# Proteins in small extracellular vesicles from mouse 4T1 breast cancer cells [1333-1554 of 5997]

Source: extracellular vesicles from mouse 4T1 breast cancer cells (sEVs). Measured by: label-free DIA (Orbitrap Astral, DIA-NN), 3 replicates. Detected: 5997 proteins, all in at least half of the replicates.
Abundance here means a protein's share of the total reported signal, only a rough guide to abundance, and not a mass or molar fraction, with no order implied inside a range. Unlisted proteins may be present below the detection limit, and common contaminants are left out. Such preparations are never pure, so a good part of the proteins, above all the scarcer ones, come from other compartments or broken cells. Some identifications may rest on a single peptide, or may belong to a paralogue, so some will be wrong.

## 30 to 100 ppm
* Abcf1, ATP-binding cassette sub-family F member 1 | usual location: cytoplasm and nucleus
* Abcg2, Broad substrate specificity ATP-binding cassette transporter ABCG2 | usual location: cell membrane and apical cell membrane
* Acp2, Lysosomal acid phosphatase | usual location: lysosome
* Adamts1, A disintegrin and metalloproteinase with thrombospondin motifs 1 | usual location: secreted and extracellular space
* Adcy7, Adenylate cyclase type 7 | usual location: membrane
* Add1, Alpha-adducin | usual location: cytoplasm and cytoskeleton
* Aldh8a1, 2-aminomuconic semialdehyde dehydrogenase | usual location: cytoplasm
* Anapc4, Anaphase-promoting complex subunit 4 | usual location: nucleus
* Ankrd17, Ankyrin repeat domain-containing protein 17 | usual location: cytoplasm and nucleus
* Anp32e, Acidic leucine-rich nuclear phosphoprotein 32 family member E | usual location: cytoplasm and nucleus
* Ap2a2, AP-2 complex subunit alpha-2 | usual location: cell membrane and membrane
* Apex1, DNA repair nuclease/redox regulator APEX1 | usual location: nucleus and nucleolus
* Arhgap1, Rho GTPase-activating protein 1 | usual location: cytoplasm
* Arhgef1, Rho guanine nucleotide exchange factor 1 | usual location: cytoplasm and membrane
* Armc8, Armadillo repeat-containing protein 8 | usual location: nucleus and cytoplasm
* Atp11a, Phospholipid-transporting ATPase IH | usual location: cell membrane and early endosome
* Atp6v0a1, V-type proton ATPase 116 kDa subunit a 1 | usual location: cytoplasmic vesicle and clathrin-coated vesicle membrane
* Atp9a, Probable phospholipid-transporting ATPase IIA | usual location: early endosome membrane and recycling endosome membrane
* Bag6, Large proline-rich protein BAG6 | usual location: cytoplasm and cytosol
* Blvra, Biliverdin reductase A | usual location: cytoplasm and cytosol
* Blvrb, Flavin reductase (NADPH) | usual location: cytoplasm
* Bmpr1a, Bone morphogenetic protein receptor type-1A | usual location: cell membrane and cell surface
* Ca12, Carbonic anhydrase 12 | usual location: membrane and cell membrane
* Cacybp, Calcyclin-binding protein | usual location: nucleus and cytoplasm
* Capn2, Calpain-2 catalytic subunit | usual location: cytoplasm and cell membrane
* Card9, Caspase recruitment domain-containing protein 9 | usual location: cytoplasm
* Cd109, CD109 antigen | usual location: cell membrane
* Cdc37, Hsp90 co-chaperone Cdc37 | usual location: cytoplasm
* Chic2, Cysteine-rich hydrophobic domain-containing protein 2 | usual location: membrane and Golgi
* Cldn9, Claudin-9 | usual location: cell junction and tight junction
* Cltb, Clathrin light chain B | usual location: cytoplasmic vesicle membrane and membrane
* Cluh, Clustered mitochondria protein homolog | usual location: cytoplasm and cytoplasmic granule
* Cops2, COP9 signalosome complex subunit 2 | usual location: cytoplasm and nucleus
* Cops4, COP9 signalosome complex subunit 4 | usual location: cytoplasm and nucleus
* Copz1, Coatomer subunit zeta-1 | usual location: cytoplasm and Golgi
* Cox5b, Cytochrome c oxidase subunit 5B, mitochondrial | usual location: mitochondrion
* Crebrf, CREB3 regulatory factor | usual location: nucleus
* Csrp1, Cysteine and glycine-rich protein 1 | usual location: nucleus
* Ctsd, Cathepsin D | usual location: lysosome and melanosome
* Ddb1, DNA damage-binding protein 1 | usual location: cytoplasm and nucleus
* Ddx20, Probable ATP-dependent RNA helicase DDX20 | usual location: cytoplasm and nucleus
* Derpc, Decreased expression in renal and prostate cancer protein | usual location: nucleus
* Dkc1, H/ACA ribonucleoprotein complex subunit DKC1 | usual location: nucleus and nucleolus
* Dnajb4, DnaJ homolog subfamily B member 4 | usual location: cytoplasm and cell membrane
* Dock5, Dedicator of cytokinesis protein 5 | usual location: cytoplasm and cell membrane
* Dock7, Dedicator of cytokinesis protein 7 | usual location: cell projection and axon
* Drg2, Developmentally-regulated GTP-binding protein 2 | usual location: nucleus and cytoplasm
* Dsg2, Desmoglein-2 | usual location: cell membrane and cell junction
* Dtx4, E3 ubiquitin-protein ligase DTX4 | usual location: cytoplasm
* Dut, Deoxyuridine 5'-triphosphate nucleotidohydrolase | usual location: nucleus
* Dynll1, Dynein light chain 1, cytoplasmic | usual location: cytoplasm and cytoskeleton
* Ecm1, Extracellular matrix protein 1 | usual location: secreted and extracellular space
* Elavl1, ELAV-like protein 1 | usual location: cytoplasm and nucleus
* Elp3, Elongator complex protein 3 | usual location: cytoplasm and nucleus
* Epha4, Ephrin type-A receptor 4 | usual location: cell membrane and cell projection
* Epn2, Epsin-2 | usual location: cytoplasm
* Esyt2, Extended synaptotagmin-2 | usual location: cell membrane and endoplasmic reticulum
* Farp2, FERM, ARHGEF and pleckstrin domain-containing protein 2
* Fbln1, Fibulin-1 | usual location: secreted and extracellular space
* Fkbp3, Peptidyl-prolyl cis-trans isomerase FKBP3 | usual location: nucleus
* Flii, Protein flightless-1 homolog | usual location: nucleus and cytoplasm
* Fnip1, Folliculin-interacting protein 1 | usual location: lysosome and cytoplasm
* Frk, Tyrosine-protein kinase FRK | usual location: cytoplasm and nucleus
* Frmd4a, FERM domain-containing protein 4A | usual location: cytoplasm and cytoskeleton
* Fubp1, Far upstream element-binding protein 1 | usual location: nucleus
* Gemin5, Gem-associated protein 5 | usual location: nucleus and nucleoplasm
* Gmds, GDP-mannose 4,6 dehydratase
* Got1, Aspartate aminotransferase, cytoplasmic | usual location: cytoplasm
* Gpnmb, Transmembrane glycoprotein NMB | usual location: cell membrane and melanosome membrane
* Gpr39, G-protein coupled receptor 39 | usual location: cell membrane
* Grk6, G protein-coupled receptor kinase 6 | usual location: membrane
* Gsk3b, Glycogen synthase kinase-3 beta | usual location: cytoplasm and nucleus
* H60b, Histocompatibility antigen 60b | usual location: cell membrane
* Hdgf, Hepatoma-derived growth factor | usual location: nucleus and cytoplasm
* Hmgcs1, Hydroxymethylglutaryl-CoA synthase, cytoplasmic | usual location: cytoplasm
* Hmox2, Heme oxygenase 2 | usual location: microsome membrane and endoplasmic reticulum
* Hnrnpf, Heterogeneous nuclear ribonucleoprotein F | usual location: nucleus and nucleoplasm
* Hspa14, Heat shock 70 kDa protein 14 | usual location: cytoplasm and cytosol
* Hspa1l, Heat shock 70 kDa protein 1-like
* Huwe1, E3 ubiquitin-protein ligase HUWE1 | usual location: cytoplasm and nucleus
* Hyal2, Hyaluronidase-2 | usual location: cell membrane
* Impa1, Inositol monophosphatase 1 | usual location: cytoplasm
* Ipo4, Importin-4 | usual location: cytoplasm and nucleus
* Kct2, Keratinocyte-associated transmembrane protein 2 | usual location: membrane
* Khsrp, Far upstream element-binding protein 2 | usual location: nucleus and cytoplasm
* Lamtor4, Ragulator complex protein LAMTOR4 | usual location: lysosome
* Lbr, Delta(14)-sterol reductase LBR | usual location: nucleus and cytoplasm
* Llgl1, Lethal(2) giant larvae protein homolog 1 | usual location: early endosome membrane and Golgi
* Lmnb1, Lamin-B1 | usual location: nucleus
* Lrrc40, Leucine-rich repeat-containing protein 40
* Lrrn4cl, LRRN4 C-terminal-like protein | usual location: membrane
* Luc7l2, Putative RNA-binding protein Luc7-like 2 | usual location: nucleus and nucleoplasm
* Mapre1, Microtubule-associated protein RP/EB family member 1 | usual location: cytoplasm and cytoskeleton
* Mettl26, Methyltransferase-like 26
* Mfsd1, Lysosomal dipeptide transporter MFSD1 | usual location: lysosome
* Mgrn1, E3 ubiquitin-protein ligase MGRN1 | usual location: early endosome and cytoplasm
* Mlkl, Mixed lineage kinase domain-like protein | usual location: cytoplasm and cell membrane
* Mms22l, Protein MMS22-like | usual location: nucleus and chromosome
* Mras, Ras-related protein M-Ras | usual location: cell membrane
* Msh6, DNA mismatch repair protein Msh6 | usual location: nucleus and chromosome
* Mtrex, Exosome RNA helicase MTR4 | usual location: nucleus and nucleoplasm
* Myo18a, Unconventional myosin-XVIIIa | usual location: Golgi and cytoplasm
* Myo5a, Unconventional myosin-Va
* Napg, Gamma-soluble NSF attachment protein | usual location: membrane and Golgi
* Nasp, Nuclear autoantigenic sperm protein | usual location: cytoplasm and nucleus
* Nck1, SH2/SH3 adapter protein Nck1 | usual location: cytoplasm and endoplasmic reticulum
* Nedd4, E3 ubiquitin-protein ligase NEDD4 | usual location: cytoplasm and nucleus
* Nek7, Serine/threonine-protein kinase Nek7 | usual location: nucleus and cytoplasm
* Nono, Non-POU domain-containing octamer-binding protein | usual location: nucleus and nucleolus
* Npm3, Nucleoplasmin-3 | usual location: nucleus and nucleolus
* Nsf, Vesicle-fusing ATPase | usual location: cytoplasm
* Nsfl1c, NSFL1 cofactor p47 | usual location: nucleus and Golgi
* Nt5c2, Cytosolic purine 5'-nucleotidase | usual location: cytoplasm and cytosol
* Nudt21, Cleavage and polyadenylation specificity factor subunit 5 | usual location: nucleus and cytoplasm
* Pcdhga4, Protocadherin gamma-A4 | usual location: cell membrane
* Pdlim7, PDZ and LIM domain protein 7 | usual location: cytoplasm and cytoskeleton
* Pfas, Phosphoribosylformylglycinamidine synthase | usual location: cytoplasm
* Pip4p1, Type 1 phosphatidylinositol 4,5-bisphosphate 4-phosphatase | usual location: late endosome membrane and lysosome
* Pkp4, Plakophilin-4 | usual location: cell junction and desmosome
* Plek, Pleckstrin
* Plk1, Serine/threonine-protein kinase PLK1 | usual location: nucleus and chromosome
* Plod2, Procollagen-lysine,2-oxoglutarate 5-dioxygenase 2 | usual location: rough endoplasmic reticulum membrane
* Plod3, Multifunctional procollagen lysine hydroxylase and glycosyltransferase LH3 | usual location: rough endoplasmic reticulum and endoplasmic reticulum
* Plpp2, Phospholipid phosphatase 2 | usual location: membrane and cell membrane
* Poldip3, Polymerase delta-interacting protein 3 | usual location: nucleus and cytoplasm
* Polr1c, DNA-directed RNA polymerases I and III subunit RPAC1 | usual location: nucleus and cytoplasm
* Por, NADPH--cytochrome P450 reductase | usual location: endoplasmic reticulum
* Ppp1cb, Serine/threonine-protein phosphatase PP1-beta catalytic subunit | usual location: cytoplasm and nucleus
* Ppp1r7, Protein phosphatase 1 regulatory subunit 7 | usual location: nucleus
* Ppp2cb, Serine/threonine-protein phosphatase 2A catalytic subunit beta isoform | usual location: cytoplasm and nucleus
* Ppp4c, Serine/threonine-protein phosphatase 4 catalytic subunit | usual location: cytoplasm and nucleus
* Ppp6c, Serine/threonine-protein phosphatase 6 catalytic subunit | usual location: mitochondrion and cytoplasm
* Ppp6r3, Serine/threonine-protein phosphatase 6 regulatory subunit 3 | usual location: cytoplasm and nucleus
* Prkag1, 5'-AMP-activated protein kinase subunit gamma-1
* Prkcd, Protein kinase C delta type | usual location: cytoplasm and perinuclear region
* Prpsap1, Phosphoribosyl pyrophosphate synthase-associated protein 1
* Prss8, Prostasin | usual location: cell membrane and secreted
* Prxl2a, Peroxiredoxin-like 2A | usual location: cytoplasm and secreted
* Psmb9, Proteasome subunit beta type-9 | usual location: cytoplasm and nucleus
* Ptbp1, Polypyrimidine tract-binding protein 1 | usual location: nucleus
* Ptpn11, Tyrosine-protein phosphatase non-receptor type 11 | usual location: cytoplasm
* Ptprf, Receptor-type tyrosine-protein phosphatase F | usual location: membrane
* Pus7, Pseudouridylate synthase 7 homolog | usual location: nucleus
* Pygl, Glycogen phosphorylase, liver form | usual location: cytoplasm and cytosol
* Qtrt1, Queuine tRNA-ribosyltransferase catalytic subunit 1 | usual location: cytoplasm and mitochondrion
* Racgap1, Rac GTPase-activating protein 1 | usual location: nucleus and cytoplasm
* Raet1b, Retinoic acid early-inducible protein 1-beta | usual location: cell membrane
* Ranbp9, Ran-binding protein 9 | usual location: cytoplasm and cell membrane
* Rangap1, Ran GTPase-activating protein 1 | usual location: cytoplasm and nucleus
* Rell1, RELT-like protein 1 | usual location: cell membrane
* Rgn, Regucalcin | usual location: cytoplasm
* Rhbdf1, Inactive rhomboid protein 1 | usual location: endoplasmic reticulum and Golgi
* Rhbdf2, Inactive rhomboid protein 2 | usual location: endoplasmic reticulum
* Rnf24, RING finger protein 24 | usual location: Golgi
* Rpa1, Replication protein A 70 kDa DNA-binding subunit | usual location: nucleus and pml body
* Rpn1, Dolichyl-diphosphooligosaccharide--protein glycosyltransferase subunit 1 | usual location: endoplasmic reticulum
* Rraga, Ras-related GTP-binding protein A | usual location: cytoplasm and nucleus
* Rspry1, RING finger and SPRY domain-containing protein 1 | usual location: secreted
* S100a14, Protein S100-A14 | usual location: cytoplasm
* Scarb2, Lysosome membrane protein 2 | usual location: lysosome
* Sec23ip, SEC23-interacting protein | usual location: cytoplasmic vesicle and copii-coated vesicle membrane
* Sec31a, Protein transport protein Sec31A | usual location: cytoplasm and cytoplasmic vesicle
* Serpinh1, Serpin H1 | usual location: endoplasmic reticulum
* Sf3a3, Splicing factor 3A subunit 3 | usual location: nucleus
* Sgms2, Phosphatidylcholine:ceramide cholinephosphotransferase 2 | usual location: cell membrane and Golgi
* Sgta, Small glutamine-rich tetratricopeptide repeat-containing protein alpha | usual location: cytoplasm and nucleus
* Sh3bgrl, Adapter Sh3bgrl | usual location: cytoplasm and cytosol
* Shmt2, Serine hydroxymethyltransferase, mitochondrial | usual location: mitochondrion and cytoplasm
* Sirpa, Tyrosine-protein phosphatase non-receptor type substrate 1 | usual location: membrane
* Slc39a4, Zinc transporter ZIP4 | usual location: cell membrane and recycling endosome membrane
* Slc49a4, Solute carrier family 49 member 4 | usual location: lysosome
* Smarcc1, SWI/SNF complex subunit SMARCC1 | usual location: nucleus and cytoplasm
* Smc1a, Structural maintenance of chromosomes protein 1A | usual location: nucleus and chromosome
* Smc4, Structural maintenance of chromosomes protein 4 | usual location: nucleus and cytoplasm
* Snu13, NHP2-like protein 1 | usual location: nucleus and nucleolus
* Snx17, Sorting nexin-17 | usual location: cytoplasm and early endosome
* Spred1, Sprouty-related, EVH1 domain-containing protein 1 | usual location: cell membrane and membrane
* Sptan1, Spectrin alpha chain, non-erythrocytic 1 | usual location: cytoplasm and cytoskeleton
* Srp9, Signal recognition particle 9 kDa protein | usual location: cytoplasm
* Srrt, Serrate RNA effector molecule homolog | usual location: nucleus and nucleoplasm
* Srsf10, Serine/arginine-rich splicing factor 10 | usual location: nucleus
* Srsf5, Serine/arginine-rich splicing factor 5 | usual location: nucleus
* Srsf6, Serine/arginine-rich splicing factor 6 | usual location: nucleus
* Stam2, Signal transducing adapter molecule 2 | usual location: cytoplasm and early endosome membrane
* Steap3, Metalloreductase STEAP3 | usual location: endosome membrane
* Steap4, Metalloreductase STEAP4 | usual location: cell membrane and Golgi
* Stk3, Serine/threonine-protein kinase 3 | usual location: cytoplasm and nucleus
* Strn3, Striatin-3 | usual location: cytoplasm and membrane
* Stub1, E3 ubiquitin-protein ligase CHIP | usual location: cytoplasm and nucleus
* Stx2, Syntaxin-2 | usual location: membrane
* Sult1d1, Sulfotransferase 1 family member D1 | usual location: cytoplasm
* Tex10, Testis-expressed protein 10 | usual location: nucleus and nucleolus
* Tgfbr2, TGF-beta receptor type-2 | usual location: cell membrane and membrane raft
* Tial1, Nucleolysin TIAR | usual location: nucleus and cytoplasm
* Tjp2, Tight junction protein 2 | usual location: cell junction and adherens junction
* Tm9sf4, Transmembrane 9 superfamily member 4 | usual location: membrane and Golgi
* Tmed4, Transmembrane emp24 domain-containing protein 4 | usual location: endoplasmic reticulum
* Tmem30a, Cell cycle control protein 50A | usual location: membrane and cell membrane
* Tmem87a, Transmembrane protein 87A | usual location: cell membrane and Golgi
* Tnfrsf10b, Tumor necrosis factor receptor superfamily member 10B | usual location: membrane
* Tnpo3, Transportin-3 | usual location: nucleus and cytoplasm
* Tns3, Tensin-3 | usual location: cell junction and focal adhesion
* Trmu, Mitochondrial tRNA-specific 2-thiouridylase 1 | usual location: mitochondrion
* Tubgcp4, Gamma-tubulin complex component 4 | usual location: cytoplasm and cytoskeleton
* Txnip, Thioredoxin-interacting protein | usual location: cytoplasm
* Txnrd1, Thioredoxin reductase 1, cytoplasmic | usual location: cytoplasm
* Ube3a, Ubiquitin-protein ligase E3A | usual location: cytoplasm and nucleus
* Usp15, Ubiquitin carboxyl-terminal hydrolase 15 | usual location: cytoplasm and nucleus
* Usp24, Ubiquitin carboxyl-terminal hydrolase 24
* Usp46, Ubiquitin carboxyl-terminal hydrolase 46 | usual location: cytoplasm
* Utp20, Small subunit processome component 20 homolog | usual location: nucleus and nucleolus
* Vamp8, Vesicle-associated membrane protein 8 | usual location: lysosome and late endosome membrane
* Vapa, Vesicle-associated membrane protein-associated protein A | usual location: endoplasmic reticulum and cell membrane
* Vps13c, Intermembrane lipid transfer protein VPS13C | usual location: mitochondrion and lipid droplet
* Vps37a, Vacuolar protein sorting-associated protein 37A | usual location: late endosome membrane and nucleus
* Vrk1, Serine/threonine-protein kinase VRK1 | usual location: nucleus and cytoplasm
* Vsx1, Visual system homeobox 1 | usual location: nucleus
* Wdr18, WD repeat-containing protein 18 | usual location: nucleus and nucleolus
* Wwp1, NEDD4-like E3 ubiquitin-protein ligase WWP1 | usual location: cytoplasm and cell membrane
* Xpot, Exportin-T | usual location: nucleus and cytoplasm
* Xrcc5, X-ray repair cross-complementing protein 5 | usual location: nucleus and nucleolus
* Xrn1, 5'-3' exoribonuclease 1 | usual location: cytoplasm